## Probable sucrose-phosphate synthase 3 (SPS3) in Oryza sativa

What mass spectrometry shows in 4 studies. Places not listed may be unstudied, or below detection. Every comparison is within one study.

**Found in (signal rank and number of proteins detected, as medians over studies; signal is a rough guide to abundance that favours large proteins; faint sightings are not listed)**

- leaf — #1300 of 6200 (3 studies, 750 to 1600)
- seed — #1800 of 6000 (1 study)
- leaf (Oryza sativa with Magnaporthe oryzae) — #1500 of 2300 (1 study)